menE 2-succinylbenzoate--CoA ligase in Staphylococcus aureus

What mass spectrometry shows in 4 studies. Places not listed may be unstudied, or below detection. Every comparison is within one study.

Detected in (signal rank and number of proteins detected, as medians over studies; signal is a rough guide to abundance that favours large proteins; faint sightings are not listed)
cultured cells  no. 900 of 1900 (3 studies, 810 to 1000)

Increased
A549 cell infection environment vs TSB medium [ciprofloxacin-sensitive Staphylococcus aureus (strain NCTC 8325 background)]: 1.7-fold (n=3)
ciprofloxacin-resistant vs ciprofloxacin-sensitive strain, both in TSB medium [ciprofloxacin-resistant Staphylococcus aureus (strain NCTC 8325 background) vs ciprofloxacin-sensitive Staphylococcus aureus (strain NCTC 8325 background)]: 2-fold (n=3)

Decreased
6 µM L15 (5 h) vs DMSO [Staphylococcus aureus USA300 Lac (JE2) cells]: 1.6-fold (n=4)
6 h vs 3 h of growth [cells of Staphylococcus aureus USA300 LAC grown in TSB]: 1.7-fold (n=4)
16 h vs 3 h of growth [cells of Staphylococcus aureus USA300 LAC grown in TSB]: 3.6-fold (n=4)